# PI O-18:0_22:5

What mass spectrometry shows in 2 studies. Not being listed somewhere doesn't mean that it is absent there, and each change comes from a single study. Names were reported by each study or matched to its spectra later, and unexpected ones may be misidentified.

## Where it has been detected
• HEK293 cells (Homo sapiens)	1 study
• adrenal gland (Mus musculus)	1 study
• bone marrow-derived macrophages (Mus musculus)	1 study

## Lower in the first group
• LPS plus IFNγ vs untreated [bone marrow-derived macrophages from mice]: 12-fold (n=4)